**Proteome of female mouse kidney tubules after ex vivo perifusion with an AA/H2O2 final treatment (1 to 273 of 6570)**

Tubule fragments from female mouse kidneys were obtained by collagenase digestion of thin kidney slices and maintained in perifusion chambers under flowing buffer, an ex vivo setup for studying kidney metabolism over time. In this condition the final treatment is coded AA followed by hydrogen peroxide, an oxidant used to impose oxidative stress. Proteins were extracted from the tissue pellets afterwards.

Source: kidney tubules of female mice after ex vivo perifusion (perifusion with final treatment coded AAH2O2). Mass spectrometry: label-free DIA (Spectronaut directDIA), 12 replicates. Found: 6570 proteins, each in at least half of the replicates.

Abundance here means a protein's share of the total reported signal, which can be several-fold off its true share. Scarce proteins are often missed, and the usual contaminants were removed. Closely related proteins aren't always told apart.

rank	gene	protein id	name	share (%)
1	Slc25a5	P51881	ADP/ATP translocase 2	3.1
2	Atp5f1b	P56480	ATP synthase F(1) complex catalytic subunit beta, mitochondrial	2.4
3	H4c1	P62806	Histone H4	1.6
4	H2ac4/H2ac6/H2ac7/…	C0HKE1	Histone H2A type 1-B	1.3
5	H3c2	P84228	Histone H3.2	1.3
6	Atp5f1a	Q03265	ATP synthase F(1) complex subunit alpha, mitochondrial	0.95
7	Cox6c	Q9CPQ1	Cytochrome c oxidase subunit 6C	0.92
8	Hspd1	P63038	60 kDa heat shock protein, mitochondrial	0.87
9	Atp1a1	Q8VDN2	Sodium/potassium-transporting ATPase subunit alpha-1	0.82
10	Got2	P05202	Aspartate aminotransferase, mitochondrial	0.77
11	Gapdh	P16858	Glyceraldehyde-3-phosphate dehydrogenase	0.74
12	Atp5f1d	Q9D3D9	ATP synthase F(1) complex subunit delta, mitochondrial	0.72
13	Acsm2	Q8K0L3	Acyl-coenzyme A synthetase ACSM2, mitochondrial	0.69
14	Aco2	Q99KI0	Aconitate hydratase, mitochondrial	0.69
15	Aldh6a1	Q9EQ20	Methylmalonate-semialdehyde/malonate-semialdehyde dehydrogenase [acylating], mitochondrial	0.66
16	Mtco2	P00405	Cytochrome c oxidase subunit 2	0.65
17	Aldob	Q91Y97	Fructose-bisphosphate aldolase B	0.64
18	Ass1	P16460	Argininosuccinate synthase	0.64
19	Aldh4a1	Q8CHT0	Delta-1-pyrroline-5-carboxylate dehydrogenase, mitochondrial	0.59
20	Idh2	P54071	Isocitrate dehydrogenase [NADP], mitochondrial	0.59
21	Hspe1	Q64433	10 kDa heat shock protein, mitochondrial	0.58
22	Pc	Q05920	Pyruvate carboxylase, mitochondrial	0.57
23	Acaa2	Q8BWT1	3-ketoacyl-CoA thiolase, mitochondrial	0.56
24	Aldh2	P47738	Aldehyde dehydrogenase, mitochondrial	0.53
25	Ndufa4	Q62425	Cytochrome c oxidase subunit NDUFA4	0.52
26	Ca2	P00920	Carbonic anhydrase 2	0.5
27	Cox4i1	P19783	Cytochrome c oxidase subunit 4 isoform 1, mitochondrial	0.48
28	Atp5f1e	P56382	ATP synthase F(1) complex subunit epsilon, mitochondrial	0.46
29	Sfxn1	Q99JR1	Sideroflexin-1	0.46
30	Idh3a	Q9D6R2	Isocitrate dehydrogenase [NAD] subunit alpha, mitochondrial	0.43
31	H1-4	P43274	Histone H1.4	0.4
32	Slc27a2	O35488	Long-chain fatty acid transport protein 2	0.37
33	Etfb	Q9DCW4	Electron transfer flavoprotein subunit beta	0.37
34	Hadh	Q61425	Hydroxyacyl-coenzyme A dehydrogenase, mitochondrial	0.37
35	Atp6v1a	P50516	V-type proton ATPase catalytic subunit A	0.37
36	Acadm	P45952	Medium-chain specific acyl-CoA dehydrogenase, mitochondrial	0.36
37	Mdh2	P08249	Malate dehydrogenase, mitochondrial	0.35
38	Uqcrc2	Q9DB77	Cytochrome b-c1 complex subunit 2, mitochondrial	0.35
39	Cox6b1	P56391	Cytochrome c oxidase subunit 6B1	0.35
40	Aldoa	P05064	Fructose-bisphosphate aldolase A	0.35
41	Atp5pb	Q9CQQ7	ATP synthase peripheral stalk subunit b, mitochondrial	0.34
42	Lrp2	A2ARV4	Low-density lipoprotein receptor-related protein 2	0.34
43	Atp5f1c	Q91VR2	ATP synthase F(1) complex subunit gamma, mitochondrial	0.33
44	Uqcrq	Q9CQ69	Cytochrome b-c1 complex subunit 8	0.32
45	Eef1a1	P10126	Elongation factor 1-alpha 1	0.32
46	Tufm	Q8BFR5	Elongation factor Tu, mitochondrial	0.32
47	Ogdh	Q60597	2-oxoglutarate dehydrogenase complex component E1	0.32
48	Mdh1	P14152	Malate dehydrogenase, cytoplasmic	0.31
49	Ldhb	P16125	L-lactate dehydrogenase B chain	0.31
50	Idh1	O88844	Isocitrate dehydrogenase [NADP] cytoplasmic	0.31
51	Oxct1	Q9D0K2	Succinyl-CoA:3-ketoacid coenzyme A transferase 1, mitochondrial	0.3
52	Sod1	P08228	Superoxide dismutase [Cu-Zn]	0.3
53	Nherf1	P70441	Na(+)/H(+) exchange regulatory cofactor NHE-RF1	0.3
54	Ndufs1	Q91VD9	NADH-ubiquinone oxidoreductase 75 kDa subunit, mitochondrial	0.3
55	H1-0	P10922	Histone H1.0	0.29
56	Gsta13	Q6P8Q0	Glutathione S-transferase	0.29
57	Atp5if1	O35143	ATPase inhibitor, mitochondrial	0.29
58	Acat1	Q8QZT1	Acetyl-CoA acetyltransferase, mitochondrial	0.29
59	Sord	Q64442	Sorbitol dehydrogenase	0.29
60	Ivd	Q9JHI5	Isovaleryl-CoA dehydrogenase, mitochondrial	0.29
61	Cox7a2	P48771	Cytochrome c oxidase subunit 7A2, mitochondrial	0.27
62	Sucla2	Q9Z2I9	Succinate--CoA ligase [ADP-forming] subunit beta, mitochondrial	0.27
63	Uqcrb	Q9D855	Cytochrome b-c1 complex subunit 7	0.26
64	Vil1	Q62468	Villin-1	0.26
65	Prdx1	P35700	Peroxiredoxin-1	0.26
66	Keg1	Q9DCY0	Glycine N-acyltransferase-like protein Keg1	0.25
67	Phb1	P67778	Prohibitin 1	0.25
68	Mtarc2	Q922Q1	Mitochondrial amidoxime reducing component 2	0.25
69	Hadha	Q8BMS1	Trifunctional enzyme subunit alpha, mitochondrial	0.25
70	Etfa	Q99LC5	Electron transfer flavoprotein subunit alpha, mitochondrial	0.25
71	Prdx5	P99029	Peroxiredoxin-5, mitochondrial	0.25
72	Snx16	Q8C080	Sorting nexin-16	0.24
73	Cat	P24270	Catalase	0.24
74	Akr1a1	Q9JII6	Aldo-keto reductase family 1 member A1	0.23
75	Sdha	Q8K2B3	Succinate dehydrogenase [ubiquinone] flavoprotein subunit, mitochondrial	0.22
76	H2bc7/H2bc9/H2bc4/…	P10853	Histone H2B type 1-F/J/L	0.22
77	Actb	P60710	Actin, cytoplasmic 1	0.22
78	Uqcrc1	Q9CZ13	Cytochrome b-c1 complex subunit 1, mitochondrial	0.21
79	Echs1	Q8BH95	Enoyl-CoA hydratase, mitochondrial	0.21
80	Ndufb11	O09111	NADH dehydrogenase [ubiquinone] 1 beta subcomplex subunit 11, mitochondrial	0.21
81	Hadhb	Q99JY0	Trifunctional enzyme subunit beta, mitochondrial	0.21
82	Dlst	Q9D2G2	Dihydrolipoyllysine-residue succinyltransferase component of 2-oxoglutarate dehydrogenase complex, mitochondrial	0.2
83	Cox5b	P19536	Cytochrome c oxidase subunit 5B, mitochondrial	0.2
84	Gm2a	Q60648	Ganglioside GM2 activator	0.2
85	Gatd3	Q9D172	Glutamine amidotransferase-like class 1 domain-containing protein 3, mitochondrial	0.19
86	Ak4	Q9WUR9	Adenylate kinase 4, mitochondrial	0.19
87	Fxyd2	Q04646	Sodium/potassium-transporting ATPase subunit gamma	0.19
88	Pdhb	Q9D051	Pyruvate dehydrogenase E1 component subunit beta, mitochondrial	0.19
89	Suclg2	Q9Z2I8	Succinate--CoA ligase [GDP-forming] subunit beta, mitochondrial	0.19
90	Atp5po	Q9DB20	ATP synthase peripheral stalk subunit OSCP, mitochondrial	0.19
91	Glud1	P26443	Glutamate dehydrogenase 1, mitochondrial	0.19
92	Acsl1	P41216	Long-chain-fatty-acid--CoA ligase 1	0.19
93	Atp5pd	Q9DCX2	ATP synthase peripheral stalk subunit d, mitochondrial	0.18
94	Phb2	O35129	Prohibitin-2	0.18
95	Gsta5	E9Q6L7	Glutathione S-transferase	0.17
96	Tpm3	P21107	Tropomyosin alpha-3 chain	0.17
97	Rida	P52760	2-iminobutanoate/2-iminopropanoate deaminase	0.17
98	Kdm5a	Q3UXZ9	Lysine-specific demethylase 5A	0.17
99	Uqcrfs1	Q9CR68	Cytochrome b-c1 complex subunit Rieske, mitochondrial	0.17
100	Ndrg1	Q62433	Protein NDRG1	0.17
101	Sptbn1	Q62261	Spectrin beta chain, non-erythrocytic 1	0.17
102	Ces1d	Q8VCT4	Carboxylesterase 1D	0.17
103	Acads	Q07417	Short-chain specific acyl-CoA dehydrogenase, mitochondrial	0.17
104	Gpx1	P11352	Glutathione peroxidase 1	0.17
105	Bsg	P18572	Basigin	0.17
106	Pcca	Q91ZA3	Propionyl-CoA carboxylase alpha chain, mitochondrial	0.16
107	Atp6v1e1	P50518	V-type proton ATPase subunit E 1	0.16
108	H1-3	P43277	Histone H1.3	0.16
109	Sod2	P09671	Superoxide dismutase [Mn], mitochondrial	0.16
110	Pkm	P52480	Pyruvate kinase PKM	0.16
111	Cyc1	Q9D0M3	Cytochrome c1, heme protein, mitochondrial	0.16
112	Sdhb	Q9CQA3	Succinate dehydrogenase [ubiquinone] iron-sulfur subunit, mitochondrial	0.16
113	Dld	O08749	Dihydrolipoyl dehydrogenase, mitochondrial	0.16
114	Cbr1	P48758	Carbonyl reductase [NADPH] 1	0.16
115	Hspa5	P20029	Endoplasmic reticulum chaperone BiP	0.16
116	Ndufa12	Q7TMF3	NADH dehydrogenase [ubiquinone] 1 alpha subcomplex subunit 12	0.16
117	Hspg2	Q05793	Basement membrane-specific heparan sulfate proteoglycan core protein	0.15
118	Coq9	Q8K1Z0	Ubiquinone biosynthesis protein COQ9, mitochondrial	0.15
119	Eif5a	P63242	Eukaryotic translation initiation factor 5A-1	0.15
120	Ces1c	P23953	Carboxylesterase 1C	0.15
121	Dlat	Q8BMF4	Dihydrolipoyllysine-residue acetyltransferase component of pyruvate dehydrogenase complex, mitochondrial	0.15
122	Cycs	P62897	Cytochrome c, somatic	0.15
123	Hsd17b10	O08756	3-hydroxyacyl-CoA dehydrogenase type-2	0.15
124	Atp5me	Q06185	ATP synthase F(0) complex subunit e, mitochondrial	0.14
125	Gsta2	P10648	Glutathione S-transferase A2	0.14
126	Pdia3	P27773	Protein disulfide-isomerase A3	0.14
127	Parp4	E9PYK3	Protein mono-ADP-ribosyltransferase PARP4	0.14
128	Vdac1	Q60932	Non-selective voltage-gated ion channel VDAC1	0.14
129	Pah	P16331	Phenylalanine-4-hydroxylase	0.14
130	Pmpcb	Q9CXT8	Mitochondrial-processing peptidase subunit beta	0.14
131	Akr1c21	Q91WR5	Aldo-keto reductase family 1 member C21	0.14
132	Ndufa7	Q9Z1P6	NADH dehydrogenase [ubiquinone] 1 alpha subcomplex subunit 7	0.14
133	Slc25a3	Q8VEM8	Solute carrier family 25 member 3	0.14
134	Hspa9	P38647	Stress-70 protein, mitochondrial	0.14
135	Ak2	Q9WTP6	Adenylate kinase 2, mitochondrial	0.14
136	Fh	P97807	Fumarate hydratase, mitochondrial	0.14
137	Aadat	Q9WVM8	Kynurenine/alpha-aminoadipate aminotransferase, mitochondrial	0.13
138	Pdzk1	Q9JIL4	Na(+)/H(+) exchange regulatory cofactor NHE-RF3	0.13
139	Eef2	P58252	Elongation factor 2	0.13
140	Rdx	P26043	Radixin	0.13
141	Immt	Q8CAQ8	MICOS complex subunit Mic60	0.13
142	Ndufv1	Q91YT0	NADH dehydrogenase [ubiquinone] flavoprotein 1, mitochondrial	0.13
143	Aqp1	Q02013	Aquaporin-1	0.13
144	Tkt	P40142	Transketolase	0.13
145	Chchd3	Q9CRB9	MICOS complex subunit Mic19	0.13
146	Tkfc	Q8VC30	Triokinase/FMN cyclase	0.13
147	Ndufa13	Q9ERS2	NADH dehydrogenase [ubiquinone] 1 alpha subcomplex subunit 13	0.12
148	Cotl1	Q9CQI6	Coactosin-like protein	0.12
149	Slc22a1	O08966	Solute carrier family 22 member 1	0.12
150	Dhrs4	Q99LB2	Dehydrogenase/reductase SDR family member 4	0.12
151	Asl	Q91YI0	Argininosuccinate lyase	0.12
152	Hibadh	Q99L13	3-hydroxyisobutyrate dehydrogenase, mitochondrial	0.12
153	Dbt	P53395	Lipoamide acyltransferase component of branched-chain alpha-keto acid dehydrogenase complex, mitochondrial	0.12
154	Uqcr10	Q8R1I1	Cytochrome b-c1 complex subunit 9	0.12
155	Rps4x	P62702	Small ribosomal subunit protein eS4	0.12
156	Idh3g	P70404	Isocitrate dehydrogenase [NAD] subunit gamma 1, mitochondrial	0.12
157	Oat	P29758	Ornithine aminotransferase, mitochondrial	0.12
158	Fah	P35505	Fumarylacetoacetase	0.12
159	Chdh	Q8BJ64	Choline dehydrogenase, mitochondrial	0.12
160	Aass	Q99K67	Alpha-aminoadipic semialdehyde synthase, mitochondrial	0.11
161	Mthfd1	Q922D8	C-1-tetrahydrofolate synthase, cytoplasmic	0.11
162	Ppia	P17742	Peptidyl-prolyl cis-trans isomerase A	0.11
163	Atp1a3	Q6PIC6	Sodium/potassium-transporting ATPase subunit alpha-3	0.11
164	Qdpr	Q8BVI4	Dihydropteridine reductase	0.11
165	Grhpr	Q91Z53	Glyoxylate reductase/hydroxypyruvate reductase	0.11
166	Pecr	Q99MZ7	Peroxisomal trans-2-enoyl-CoA reductase	0.11
167	Glyat	Q91XE0	Glycine N-acyltransferase	0.11
168	Ldhd	Q7TNG8	Probable D-lactate dehydrogenase, mitochondrial	0.11
169	Tuba1b	P05213	Tubulin alpha-1B chain	0.11
170	Slc25a11	Q9CR62	Mitochondrial 2-oxoglutarate/malate carrier protein	0.11
171	Acadvl	P50544	Very long-chain specific acyl-CoA dehydrogenase, mitochondrial	0.11
172	Cltrn	Q9ESG4	Collectrin	0.11
173	Pdha1	P35486	Pyruvate dehydrogenase E1 component subunit alpha, somatic form, mitochondrial	0.11
174	Cox7c	P17665	Cytochrome c oxidase subunit 7C, mitochondrial	0.11
175	Aldh9a1	Q9JLJ2	4-trimethylaminobutyraldehyde dehydrogenase	0.11
176	Selenbp1	P17563	Methanethiol oxidase	0.11
177	Ezr	P26040	Ezrin	0.11
178	Cpt1a	P97742	Carnitine O-palmitoyltransferase 1, liver isoform	0.1
179	Gldc	Q91W43	Glycine dehydrogenase (decarboxylating), mitochondrial	0.1
180	Cdh16	O88338	Cadherin-16	0.1
181	Mpc1	P63030	Mitochondrial pyruvate carrier 1	0.1
182	Aldh1l1	Q8R0Y6	Cytosolic 10-formyltetrahydrofolate dehydrogenase	0.1
183	Ndufa10	Q99LC3	NADH dehydrogenase [ubiquinone] 1 alpha subcomplex subunit 10, mitochondrial	0.1
184	Ndufs3	Q9DCT2	NADH dehydrogenase [ubiquinone] iron-sulfur protein 3, mitochondrial	0.1
185	Mccc2	Q3ULD5	Methylcrotonoyl-CoA carboxylase beta chain, mitochondrial	0.1
186	Gnb2	P62880	Guanine nucleotide-binding protein G(I)/G(S)/G(T) subunit beta-2	0.1
187	Rab1b	Q9D1G1	Ras-related protein Rab-1B	0.1
188	Acadl	P51174	Long-chain specific acyl-CoA dehydrogenase, mitochondrial	0.1
189	Sardh	Q99LB7	Sarcosine dehydrogenase, mitochondrial	0.1
190	Shmt2	Q9CZN7	Serine hydroxymethyltransferase, mitochondrial	0.099
191	Slc3a2	P10852	Amino acid transporter heavy chain SLC3A2	0.099
192	Gstm2	P15626	Glutathione S-transferase Mu 2	0.099
193	Gpx3	P46412	Glutathione peroxidase 3	0.098
194	Ndufb2	Q9CPU2	NADH dehydrogenase [ubiquinone] 1 beta subcomplex subunit 2, mitochondrial	0.098
195	Rps14	P62264	Small ribosomal subunit protein uS11	0.098
196	Gk	Q64516	Glycerol kinase	0.098
197	Ldha	P06151	L-lactate dehydrogenase A chain	0.098
198	Hsp90ab1	P11499	Heat shock protein HSP 90-beta	0.098
199	Psmd4	O35226	26S proteasome non-ATPase regulatory subunit 4	0.096
200	Canx	P35564	Calnexin	0.096
201	Ndufb8	Q9D6J5	NADH dehydrogenase [ubiquinone] 1 beta subcomplex subunit 8, mitochondrial	0.096
202	Pck1	Q9Z2V4	Phosphoenolpyruvate carboxykinase, cytosolic [GTP]	0.095
203	Gsta3	P30115	Glutathione S-transferase A3	0.095
204	Rps27a	P62983	Ubiquitin-ribosomal protein eS31 fusion protein	0.094
205	Ndufb5	Q9CQH3	NADH dehydrogenase [ubiquinone] 1 beta subcomplex subunit 5, mitochondrial	0.094
206	Arf3/Arf1	P61205	ADP-ribosylation factor 3	0.094
207	Gstz1	Q9WVL0	Maleylacetoacetate isomerase	0.094
208	Mccc1	Q99MR8	Methylcrotonoyl-CoA carboxylase subunit alpha, mitochondrial	0.093
209	Rpl8	P62918	Large ribosomal subunit protein uL2	0.093
210	Abcd3	P55096	ATP-binding cassette sub-family D member 3	0.092
211	Slc25a4	P48962	ADP/ATP translocase 1	0.091
212	Abat	P61922	4-aminobutyrate aminotransferase, mitochondrial	0.091
213	Decr1	Q9CQ62	2,4-dienoyl-CoA reductase [(3E)-enoyl-CoA-producing], mitochondrial	0.09
214	Slc4a4	O88343	Electrogenic sodium bicarbonate cotransporter 1	0.09
215	Park7	Q99LX0	Parkinson disease protein 7 homolog	0.089
216	Atp5mf	P56135	ATP synthase F(0) complex subunit f, mitochondrial	0.088
217	Prdx2	Q61171	Peroxiredoxin-2	0.088
218	Ndufa9	Q9DC69	NADH dehydrogenase [ubiquinone] 1 alpha subcomplex subunit 9, mitochondrial	0.088
219	Hsd17b4	P51660	Peroxisomal multifunctional enzyme type 2	0.087
220	Rpl6	P47911	Large ribosomal subunit protein eL6	0.087
221	Ndufb3	Q9CQZ6	NADH dehydrogenase [ubiquinone] 1 beta subcomplex subunit 3	0.087
222	Atp6v1b1	Q91YH6	V-type proton ATPase subunit B, kidney isoform	0.087
223	Slc25a13	Q9QXX4	Electrogenic aspartate/glutamate antiporter SLC25A13, mitochondrial	0.087
224	Tmt1a	Q8C6B0	Methyltransferase like 7A1	0.087
225	Ndufc2	Q9CQ54	NADH dehydrogenase [ubiquinone] 1 subunit C2	0.086
226	Etfdh	Q921G7	Electron transfer flavoprotein-ubiquinone oxidoreductase, mitochondrial	0.086
227	Rpl35	Q6ZWV7	Large ribosomal subunit protein uL29	0.085
228	Anpep	P97449	Aminopeptidase N	0.085
229	Lactb2	Q99KR3	Endoribonuclease LACTB2	0.085
230	Ndufs8	Q8K3J1	NADH dehydrogenase [ubiquinone] iron-sulfur protein 8, mitochondrial	0.084
231	Hnrnpa0	Q9CX86	Heterogeneous nuclear ribonucleoprotein A0	0.084
232	Rhoa	Q9QUI0	Transforming protein RhoA	0.082
233	Slc22a8	O88909	Organic anion transporter 3	0.082
234	Pccb	Q99MN9	Propionyl-CoA carboxylase beta chain, mitochondrial	0.082
235	Atp2a2	O55143	Sarcoplasmic/endoplasmic reticulum calcium ATPase 2	0.082
236	Slc25a10	Q9QZD8	Mitochondrial dicarboxylate carrier	0.081
237	P4hb	P09103	Protein disulfide-isomerase	0.081
238	Tubb4b	P68372	Tubulin beta-4B chain	0.081
239	Cyb5b	Q9CQX2	Cytochrome b5 type B	0.081
240	Echdc2	Q3TLP5	Enoyl-CoA hydratase domain-containing protein 2, mitochondrial	0.081
241	Hnrnpa2b1	O88569	Heterogeneous nuclear ribonucleoproteins A2/B1	0.081
242	Gpd1	P13707	Glycerol-3-phosphate dehydrogenase [NAD(+)], cytoplasmic	0.08
243	Taldo1	Q93092	Transaldolase	0.08
244	Ywhaz	P63101	14-3-3 protein zeta/delta	0.08
245	Tuba4a	P68368	Tubulin alpha-4A chain	0.079
246	Prodh	Q9WU79	Proline dehydrogenase 1, mitochondrial	0.078
247	Acot3	Q9QYR7	Acyl-coenzyme A thioesterase 3	0.078
248	Acss1	Q99NB1	Acetyl-coenzyme A synthetase 2-like, mitochondrial	0.078
249	Ndufa2	Q9CQ75	NADH dehydrogenase [ubiquinone] 1 alpha subcomplex subunit 2	0.077
250	Rps25	P62852	Small ribosomal subunit protein eS25	0.077
251	Aco1	P28271	Cytoplasmic aconitate hydratase	0.076
252	Acy3	Q91XE4	N-acyl-aromatic-L-amino acid amidohydrolase (carboxylate-forming)	0.076
253	Rps9	Q6ZWN5	Small ribosomal subunit protein uS4	0.075
254	Tst	P52196	Thiosulfate sulfurtransferase	0.075
255	Acot2	Q9QYR9	Acyl-coenzyme A thioesterase 2, mitochondrial	0.075
256	Rab11b	P46638	Ras-related protein Rab-11B	0.075
257	Ak3	Q9WTP7	GTP:AMP phosphotransferase AK3, mitochondrial	0.075
258	Bphl	Q8R164	Serine hydrolase BPHL	0.074
259	Slc5a2	Q923I7	Sodium/glucose cotransporter 2	0.074
260	Hspa8	P63017	Heat shock cognate 71 kDa protein	0.074
261	Apool	Q78IK4	MICOS complex subunit Mic27	0.074
262	Pdzk1ip1	Q9CQH0	PDZK1-interacting protein 1	0.073
263	Myh9	Q8VDD5	Myosin-9	0.073
264	Kynu	Q9CXF0	Kynureninase	0.073
265	Rpl10a	P53026	Large ribosomal subunit protein uL1	0.073
266	Atp6v0a4	Q920R6	V-type proton ATPase 116 kDa subunit a 4	0.073
267	Ndufa6	Q9CQZ5	NADH dehydrogenase [ubiquinone] 1 alpha subcomplex subunit 6	0.073
268	Ywhae	P62259	14-3-3 protein epsilon	0.073
269	Nme2	Q01768	Nucleoside diphosphate kinase B	0.072
270	Rab8a	P55258	Ras-related protein Rab-8A	0.072
271	Cltb	Q6IRU5	Clathrin light chain B	0.071
272	Acadsb	Q9DBL1	Short/branched chain specific acyl-CoA dehydrogenase, mitochondrial	0.07
273	Calm1/Calm2/Calm3	P0DP26	Calmodulin-1	0.07

The top of the list consists mainly of mitochondrial respiratory chain, ATP synthase and citric acid cycle proteins, reflecting the oxidative metabolism of tubular epithelium. Proximal tubule proteins such as megalin (Lrp2), Acsm2, Slc27a2 and aldolase B are among the abundant ones.